Glycine max LOC100527770 – Stress-response A/B barrel domain-containing protein

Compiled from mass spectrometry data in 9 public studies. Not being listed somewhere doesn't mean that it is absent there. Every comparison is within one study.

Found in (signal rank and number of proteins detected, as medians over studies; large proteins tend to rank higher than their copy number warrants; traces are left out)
alternative protein food [#600 of 4300 (1 study)]
leaf [#510 of 1800 (4 studies, 340 to 680)]
tofu [#450 of 1300 (1 study)]
seed [#950 of 3500 (1 study)]
leaf (Glycine max with Tetranychus urticae) [#470 of 840 (1 study)]
radicle [#980 of 3100 (1 study)]
tempeh (microbial community with Glycine max) [#650 of 1100 (1 study)]
root [#1600 of 5500 (1 study)]

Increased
Tetranychus urticae infestation (21 days) vs not infested, in leaves of soybean plants (Glycine max): 3.3× (n=3)